== VIT_02s0025g04050, UBX domain-containing protein in Vitis vinifera [F6HUF2] ==

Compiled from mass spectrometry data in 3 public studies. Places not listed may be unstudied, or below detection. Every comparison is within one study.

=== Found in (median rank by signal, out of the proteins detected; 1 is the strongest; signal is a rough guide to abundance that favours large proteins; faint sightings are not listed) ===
  leaf petiole (Vitis vinifera with Grapevine red blotch virus) | no. 480 of 4000 (1 study)
  leaf petiole | no. 490 of 3900 (1 study)
  berry skin | no. 460 of 1000 (1 study)
  berry skin (Vitis vinifera with Vitis berlandieri with Vitis riparia) | no. 660 of 1000 (1 study)
  young leaf | no. 1500 of 2400 (1 study)
  young leaf (Vitis vinifera with Grapevine red blotch virus) | no. 1600 of 2400 (1 study)
  leaf (Vitis vinifera with Grapevine red blotch virus) | no. 1900 of 3000 (1 study)
  leaf | no. 2000 of 2900 (1 study)

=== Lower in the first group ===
  berry mesocarp of Niagara Rosada grapevine; post-veraison vs veraison: 1.7x (n=3)